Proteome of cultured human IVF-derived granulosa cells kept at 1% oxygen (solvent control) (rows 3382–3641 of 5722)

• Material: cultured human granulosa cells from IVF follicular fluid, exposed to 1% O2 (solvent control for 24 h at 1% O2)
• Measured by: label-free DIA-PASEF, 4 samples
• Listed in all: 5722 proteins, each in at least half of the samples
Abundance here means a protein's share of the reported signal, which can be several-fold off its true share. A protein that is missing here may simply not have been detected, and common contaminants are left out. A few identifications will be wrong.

3382. ARFGEF2 – Brefeldin A-inhibited guanine nucleotide-exchange protein 2 | 34 ppm
3383. EPM2AIP1 – EPM2A-interacting protein 1 | 34 ppm
3384. TMEM115 – Transmembrane protein 115 | 34 ppm
3385. RSF1 – Remodeling and spacing factor 1 | 34 ppm
3386. ACOX3 – Peroxisomal acyl-coenzyme A oxidase 3 | 34 ppm
3387. UNC13D – Protein unc-13 homolog D | 34 ppm
3388. CASP6 – Caspase-6 | 34 ppm
3389. PHKG2 – Phosphorylase b kinase gamma catalytic chain, liver/testis isoform | 34 ppm
3390. MIA2 – Melanoma inhibitory activity protein 2 | 34 ppm
3391. BARGIN/SH3BP1 – Bargin | 34 ppm
3392. ORM2 – Alpha-1-acid glycoprotein 2 | 34 ppm
3393. SWAP70 – Switch-associated protein 70 | 34 ppm
3394. VPS51 – Vacuolar protein sorting-associated protein 51 homolog | 34 ppm
3395. KPNA3 – Importin subunit alpha-4 | 34 ppm
3396. LSM4 – U6 snRNA-associated Sm-like protein LSm4 | 34 ppm
3397. VPS13C – Intermembrane lipid transfer protein VPS13C | 34 ppm
3398. SCRN2 – Secernin-2 | 34 ppm
3399. HPCAL1 – Hippocalcin-like protein 1 | 34 ppm
3400. FNDC3A – Fibronectin type-III domain-containing protein 3A | 34 ppm
3401. TK2 – Thymidine kinase 2, mitochondrial | 34 ppm
3402. JAM2 – Junctional adhesion molecule B | 34 ppm
3403. CELA2A – Chymotrypsin-like elastase family member 2A | 34 ppm
3404. PLPP3 – Phospholipid phosphatase 3 | 34 ppm
3405. BCCIP – BRCA2 and CDKN1A-interacting protein | 34 ppm
3406. ZC3H4 – Zinc finger CCCH domain-containing protein 4 | 34 ppm
3407. PCIF1 – mRNA (2'-O-methyladenosine-N(6)-)-methyltransferase | 34 ppm
3408. ZW10 – Centromere/kinetochore protein zw10 homolog | 34 ppm
3409. PLXNA1 – Plexin-A1 | 34 ppm
3410. EFR3A – Protein EFR3 homolog A | 34 ppm
3411. HDAC8 – Histone deacetylase 8 | 34 ppm
3412. GGA1 – ADP-ribosylation factor-binding protein GGA1 | 34 ppm
3413. RFC4 – Replication factor C subunit 4 | 34 ppm
3414. SQOR – Sulfide:quinone oxidoreductase, mitochondrial | 34 ppm
3415. IFT25 – Intraflagellar transport protein 25 homolog | 34 ppm
3416. DBT – Lipoamide acyltransferase component of branched-chain alpha-keto acid dehydrogenase complex, mitochondrial | 34 ppm
3417. PNO1 – RNA-binding protein PNO1 | 33 ppm
3418. NFU1 – NFU1 iron-sulfur cluster scaffold homolog, mitochondrial | 33 ppm
3419. SYMPK – Symplekin | 33 ppm
3420. TMEM201 – Transmembrane protein 201 | 33 ppm
3421. MAPKAPK2 – MAP kinase-activated protein kinase 2 | 33 ppm
3422. TSC22D4 – TSC22 domain family protein 4 | 33 ppm
3423. ALOX15B – Polyunsaturated fatty acid lipoxygenase ALOX15B | 33 ppm
3424. CAPN5 – Calpain-5 | 33 ppm
3425. MRPS7 – Small ribosomal subunit protein uS7m | 33 ppm
3426. QSOX2 – Sulfhydryl oxidase 2 | 33 ppm
3427. CTPS2 – CTP synthase 2 | 33 ppm
3428. NRM – Nurim | 33 ppm
3429. SLC4A2 – Anion exchange protein 2 | 33 ppm
3430. CARMIL1 – F-actin-uncapping protein LRRC16A | 33 ppm
3431. NAA35 – N-alpha-acetyltransferase 35, NatC auxiliary subunit | 33 ppm
3432. MRPL18 – Large ribosomal subunit protein uL18m | 33 ppm
3433. MRPL37 – Large ribosomal subunit protein mL37 | 33 ppm
3434. DCAF8L2 – DDB1- and CUL4-associated factor 8-like protein 2 | 33 ppm
3435. EXOC5 – Exocyst complex component 5 | 33 ppm
3436. STK25 – Serine/threonine-protein kinase 25 | 33 ppm
3437. SERINC1 – Serine incorporator 1 | 33 ppm
3438. CTIF – CBP80/20-dependent translation initiation factor | 33 ppm
3439. NAB2 – NGFI-A-binding protein 2 | 33 ppm
3440. RFC1 – Replication factor C subunit 1 | 33 ppm
3441. RETREG3 – Reticulophagy regulator 3 | 33 ppm
3442. SLC15A4 – Solute carrier family 15 member 4 | 33 ppm
3443. SMYD5 – Protein-lysine N-trimethyltransferase SMYD5 | 33 ppm
3444. RAB4B – Ras-related protein Rab-4B | 33 ppm
3445. LOX – Protein-lysine 6-oxidase | 33 ppm
3446. SMARCC1 – SWI/SNF complex subunit SMARCC1 | 33 ppm
3447. STING1 – Stimulator of interferon genes protein | 33 ppm
3448. RBM5 – RNA-binding protein 5 | 33 ppm
3449. MRPL19 – Large ribosomal subunit protein bL19m | 33 ppm
3450. HGSNAT – Heparan-alpha-glucosaminide N-acetyltransferase | 33 ppm
3451. AQP11 – Aquaporin-11 | 33 ppm
3452. DCK – Deoxycytidine kinase | 33 ppm
3453. RPP38 – Ribonuclease P protein subunit p38 | 33 ppm
3454. ZNF687 – Zinc finger protein 687 | 33 ppm
3455. WASHC4 – WASH complex subunit 4 | 33 ppm
3456. FAM210A – Protein FAM210A | 33 ppm
3457. MAIP1 – m-AAA protease-interacting protein 1, mitochondrial | 33 ppm
3458. UBR5 – E3 ubiquitin-protein ligase UBR5 | 33 ppm
3459. CRNKL1 – Crooked neck-like protein 1 | 33 ppm
3460. STX8 – Syntaxin-8 | 33 ppm
3461. TIGAR – Fructose-2,6-bisphosphatase TIGAR | 33 ppm
3462. AGPAT2 – 1-acyl-sn-glycerol-3-phosphate acyltransferase beta | 33 ppm
3463. UHRF2 – E3 ubiquitin-protein ligase UHRF2 | 33 ppm
3464. GTF3C2 – General transcription factor 3C polypeptide 2 | 33 ppm
3465. RELCH – RAB11-binding protein RELCH | 33 ppm
3466. RALGAPB – Ral GTPase-activating protein subunit beta | 33 ppm
3467. RANBP9 – Ran-binding protein 9 | 33 ppm
3468. SDCBP – Syntenin-1 | 33 ppm
3469. MCM7 – DNA replication licensing factor MCM7 | 33 ppm
3470. RABGEF1 – Rab5 GDP/GTP exchange factor | 33 ppm
3471. NPEPL1 – Probable aminopeptidase NPEPL1 | 33 ppm
3472. RBM6 – RNA-binding protein 6 | 33 ppm
3473. SLC4A1AP – Kanadaptin | 33 ppm
3474. POLR1A – DNA-directed RNA polymerase I subunit RPA1 | 33 ppm
3475. PTPRF – Receptor-type tyrosine-protein phosphatase F | 33 ppm
3476. RPP30 – Ribonuclease P protein subunit p30 | 33 ppm
3477. XAB2 – Pre-mRNA-splicing factor SYF1 | 33 ppm
3478. AHCTF1 – Protein ELYS | 33 ppm
3479. KPNA2 – Importin subunit alpha-1 | 33 ppm
3480. NHSL3 – NHS-like protein 3 | 33 ppm
3481. CPSF4 – Cleavage and polyadenylation specificity factor subunit 4 | 33 ppm
3482. NOB1 – RNA-binding protein NOB1 | 33 ppm
3483. PCYOX1L – Prenylcysteine oxidase 1-like | 33 ppm
3484. TFIP11 – Tuftelin-interacting protein 11 | 33 ppm
3485. NOL11 – Nucleolar protein 11 | 33 ppm
3486. JAM3 – Junctional adhesion molecule C | 33 ppm
3487. MELTF – Melanotransferrin | 33 ppm
3488. F13A1 – Coagulation factor XIII A chain | 33 ppm
3489. TRIP4 – Activating signal cointegrator 1 | 33 ppm
3490. POMGNT1 – Protein O-linked-mannose beta-1,2-N-acetylglucosaminyltransferase 1 | 33 ppm
3491. HTRA3 – Serine protease HTRA3 | 33 ppm
3492. VIPAS39 – Spermatogenesis-defective protein 39 homolog | 33 ppm
3493. ADPRH – ADP-ribosylhydrolase ARH1 | 33 ppm
3494. MRPL46 – Large ribosomal subunit protein mL46 | 33 ppm
3495. AKAP9 – A-kinase anchor protein 9 | 33 ppm
3496. SDR9C7 – Short-chain dehydrogenase/reductase family 9C member 7 | 33 ppm, seen in 3 of 4
3497. BDH1 – D-beta-hydroxybutyrate dehydrogenase, mitochondrial | 33 ppm
3498. PPP4R2 – Serine/threonine-protein phosphatase 4 regulatory subunit 2 | 33 ppm
3499. DARS2 – Aspartate--tRNA ligase, mitochondrial | 33 ppm
3500. EFEMP1 – EGF-containing fibulin-like extracellular matrix protein 1 | 32 ppm
3501. CA8 – Carbonic anhydrase-related protein | 32 ppm
3502. FGF2 – Fibroblast growth factor 2 | 32 ppm
3503. AARSD1 – Alanyl-tRNA editing protein Aarsd1 | 32 ppm
3504. DTNA – Dystrobrevin alpha | 32 ppm
3505. CPEB4 – Cytoplasmic polyadenylation element-binding protein 4 | 32 ppm
3506. MAN1A1 – Mannosyl-oligosaccharide 1,2-alpha-mannosidase IA | 32 ppm
3507. IFITM3 – Interferon-induced transmembrane protein 3 | 32 ppm
3508. MED24 – Mediator of RNA polymerase II transcription subunit 24 | 32 ppm
3509. SRPX2 – Sushi repeat-containing protein SRPX2 | 32 ppm
3510. ARMCX1 – Armadillo repeat-containing X-linked protein 1 | 32 ppm
3511. HCCS – Holocytochrome c-type synthase | 32 ppm
3512. DMD – Dystrophin | 32 ppm
3513. FHIP1B – FHF complex subunit HOOK-interacting protein 1B | 32 ppm
3514. MKRN2 – E3 ubiquitin-protein ligase makorin-2 | 32 ppm
3515. CHMP3 – Charged multivesicular body protein 3 | 32 ppm
3516. POLR2I – DNA-directed RNA polymerase II subunit RPB9 | 32 ppm
3517. SLC25A22 – Mitochondrial glutamate carrier 1 | 32 ppm
3518. MRPL53 – Large ribosomal subunit protein mL53 | 32 ppm
3519. TSC22D3 – TSC22 domain family protein 3 | 32 ppm
3520. STX3 – Syntaxin-3 | 32 ppm
3521. BCAS2 – Pre-mRNA-splicing factor SPF27 | 32 ppm
3522. SDSL – Serine dehydratase-like | 32 ppm
3523. ECHDC3 – Enoyl-CoA hydratase domain-containing protein 3, mitochondrial | 32 ppm
3524. ZC3HC1 – Zinc finger C3HC-type protein 1 | 32 ppm
3525. H1-1 – Histone H1.1 | 32 ppm
3526. SCAF11 – Protein SCAF11 | 32 ppm
3527. HMGN5 – High mobility group nucleosome-binding domain-containing protein 5 | 32 ppm
3528. NAA10 – N-alpha-acetyltransferase 10 | 32 ppm
3529. INTS9 – Integrator complex subunit 9 | 32 ppm
3530. PI4KB – Phosphatidylinositol 4-kinase beta | 32 ppm
3531. PDCL3 – Phosducin-like protein 3 | 32 ppm
3532. C1S – Complement C1s subcomponent | 32 ppm
3533. GSKIP – GSK3B-interacting protein | 32 ppm
3534. PPIP5K2 – Inositol hexakisphosphate and diphosphoinositol-pentakisphosphate kinase 2 | 32 ppm
3535. C1QTNF1 – Complement C1q tumor necrosis factor-related protein 1 | 32 ppm
3536. CC2D1B – Coiled-coil and C2 domain-containing protein 1B | 32 ppm
3537. C4B – Complement C4-B | 32 ppm
3538. POLR2D – DNA-directed RNA polymerase II subunit RPB4 | 32 ppm
3539. ZFYVE1 – Zinc finger FYVE domain-containing protein 1 | 32 ppm
3540. SRPX – Sushi repeat-containing protein SRPX | 32 ppm, seen in 3 of 4
3541. RBBP5 – Retinoblastoma-binding protein 5 | 32 ppm
3542. LTN1 – E3 ubiquitin-protein ligase listerin | 32 ppm
3543. BCAR1 – Breast cancer anti-estrogen resistance protein 1 | 32 ppm
3544. CHCHD1 – Small ribosomal subunit protein mS37 | 32 ppm
3545. BORCS5 – BLOC-1-related complex subunit 5 | 32 ppm
3546. BICD2 – Protein bicaudal D homolog 2 | 32 ppm
3547. ITCH – E3 ubiquitin-protein ligase Itchy homolog | 32 ppm
3548. POLR1G – DNA-directed RNA polymerase I subunit RPA34 | 32 ppm
3549. MRPL39 – Large ribosomal subunit protein mL39 | 32 ppm
3550. ITPK1 – Inositol-tetrakisphosphate 1-kinase | 32 ppm
3551. TCP11L1 – T-complex protein 11-like protein 1 | 32 ppm
3552. MAPK8 – Mitogen-activated protein kinase 8 | 32 ppm
3553. RNF126 – E3 ubiquitin-protein ligase RNF126 | 32 ppm
3554. SULT2B1 – Sulfotransferase 2B1 | 32 ppm
3555. DAB2IP – Disabled homolog 2-interacting protein | 31 ppm
3556. ASH2L – Set1/Ash2 histone methyltransferase complex subunit ASH2 | 31 ppm
3557. DENND10 – DENN domain-containing protein 10 | 31 ppm
3558. WIPF2 – WAS/WASL-interacting protein family member 2 | 31 ppm
3559. CIAO3 – Cytosolic iron-sulfur assembly component 3 | 31 ppm
3560. SREK1 – Splicing regulatory glutamine/lysine-rich protein 1 | 31 ppm
3561. AKAP13 – A-kinase anchor protein 13 | 31 ppm
3562. IPO9 – Importin-9 | 31 ppm
3563. MBD1 – Methyl-CpG-binding domain protein 1 | 31 ppm
3564. C6orf89 – Bombesin receptor-activated protein C6orf89 | 31 ppm
3565. TLCD4 – TLC domain-containing protein 4 | 31 ppm
3566. TMEM63B – Mechanosensitive cation channel TMEM63B | 31 ppm
3567. TBCE – Tubulin-specific chaperone E | 31 ppm
3568. SIAE – Sialate O-acetylesterase | 31 ppm
3569. PLEKHA5 – Pleckstrin homology domain-containing family A member 5 | 31 ppm
3570. TBK1 – Serine/threonine-protein kinase TBK1 | 31 ppm
3571. PFDN4 – Prefoldin subunit 4 | 31 ppm
3572. NOC3L – Nucleolar complex protein 3 homolog | 31 ppm
3573. F8A1 – 40-kDa huntingtin-associated protein | 31 ppm
3574. MAD1L1 – Mitotic spindle assembly checkpoint protein MAD1 | 31 ppm
3575. VTI1A – Vesicle transport through interaction with t-SNAREs homolog 1A | 31 ppm
3576. PRKCI – Protein kinase C iota type | 31 ppm
3577. MED23 – Mediator of RNA polymerase II transcription subunit 23 | 31 ppm
3578. YARS2 – Tyrosine--tRNA ligase, mitochondrial | 31 ppm
3579. FBXL8 – F-box/LRR-repeat protein 8 | 31 ppm
3580. DCN – Decorin | 31 ppm
3581. REL – Proto-oncogene c-Rel | 31 ppm
3582. STK38 – Serine/threonine-protein kinase 38 | 31 ppm
3583. PPP1R21 – Protein phosphatase 1 regulatory subunit 21 | 31 ppm
3584. PIP4K2C – Phosphatidylinositol 5-phosphate 4-kinase type-2 gamma | 31 ppm
3585. PVR – Poliovirus receptor | 31 ppm
3586. POLR1B – DNA-directed RNA polymerase I subunit RPA2 | 31 ppm
3587. PPP6R1 – Serine/threonine-protein phosphatase 6 regulatory subunit 1 | 31 ppm
3588. ROCK1 – Rho-associated protein kinase 1 | 31 ppm
3589. RPL26 – Large ribosomal subunit protein uL24 | 31 ppm
3590. IL18 – Interleukin-18 | 31 ppm
3591. FKBP14 – Peptidyl-prolyl cis-trans isomerase FKBP14 | 31 ppm, seen in 3 of 4
3592. IRS1 – Insulin receptor substrate 1 | 31 ppm
3593. PHAX – Phosphorylated adapter RNA export protein | 31 ppm
3594. BTAF1 – TATA-binding protein-associated factor 172 | 31 ppm
3595. MFN1 – Mitofusin-1 | 31 ppm
3596. ADNP – Activity-dependent neuroprotector homeobox protein | 31 ppm
3597. MCM2 – DNA replication licensing factor MCM2 | 31 ppm
3598. PEX19 – Peroxisomal biogenesis factor 19 | 31 ppm
3599. ZC3H11A – Zinc finger CCCH domain-containing protein 11A | 31 ppm
3600. SFRP1 – Secreted frizzled-related protein 1 | 31 ppm
3601. MMS19 – MMS19 nucleotide excision repair protein homolog | 31 ppm
3602. ACTR1B – Beta-centractin | 31 ppm
3603. RABEP1 – Rab GTPase-binding effector protein 1 | 31 ppm
3604. NOL9 – Polynucleotide 5'-hydroxyl-kinase NOL9 | 31 ppm
3605. SEMA3A – Semaphorin-3A | 31 ppm
3606. DNAJB6 – DnaJ homolog subfamily B member 6 | 31 ppm
3607. CARD19 – Caspase recruitment domain-containing protein 19 | 31 ppm
3608. VRK1 – Serine/threonine-protein kinase VRK1 | 31 ppm
3609. UBAC2 – Ubiquitin-associated domain-containing protein 2 | 31 ppm
3610. GLIPR2 – Golgi-associated plant pathogenesis-related protein 1 | 31 ppm
3611. PODXL – Podocalyxin | 31 ppm
3612. DNAJC25 – DnaJ homolog subfamily C member 25 | 31 ppm
3613. TRMT61A – tRNA (adenine(58)-N(1))-methyltransferase catalytic subunit TRMT61A | 31 ppm
3614. RAB27B – Ras-related protein Rab-27B | 31 ppm
3615. CDK1 – Cyclin-dependent kinase 1 | 31 ppm
3616. NUFIP2 – FMR1-interacting protein NUFIP2 | 31 ppm
3617. CLDN3 – Claudin-3 | 31 ppm
3618. NEFH – Neurofilament heavy polypeptide | 31 ppm
3619. SMARCB1 – SWI/SNF-related matrix-associated actin-dependent regulator of chromatin subfamily B member 1 | 31 ppm
3620. CCDC25 – Coiled-coil domain-containing protein 25 | 31 ppm
3621. FAM120C – Constitutive coactivator of PPAR-gamma-like protein 2 | 31 ppm
3622. RNASEH2A – Ribonuclease H2 subunit A | 31 ppm
3623. INTS13 – Integrator complex subunit 13 | 31 ppm
3624. CNOT4 – CCR4-NOT transcription complex subunit 4 | 31 ppm
3625. BBLN – Bublin coiled-coil protein | 31 ppm
3626. TMED8 – Protein TMED8 | 31 ppm
3627. OTUD7B – OTU domain-containing protein 7B | 30 ppm
3628. SMAD4 – Mothers against decapentaplegic homolog 4 | 30 ppm
3629. GNA12 – Guanine nucleotide-binding protein subunit alpha-12 | 30 ppm
3630. MFAP1 – Microfibrillar-associated protein 1 | 30 ppm
3631. ARHGAP42 – Rho GTPase-activating protein 42 | 30 ppm
3632. SELENOO – Protein adenylyltransferase SelO, mitochondrial | 30 ppm
3633. SPPL2B – Signal peptide peptidase-like 2B | 30 ppm
3634. KLC3 – Kinesin light chain 3 | 30 ppm
3635. SELENBP1 – Methanethiol oxidase | 30 ppm
3636. CRBN – Protein cereblon | 30 ppm
3637. MYD88 – Myeloid differentiation primary response protein MyD88 | 30 ppm
3638. CTSL – Procathepsin L | 30 ppm
3639. SPG21 – Maspardin | 30 ppm
3640. BYSL – Bystin | 30 ppm
3641. DIAPH1 – Protein diaphanous homolog 1 | 30 ppm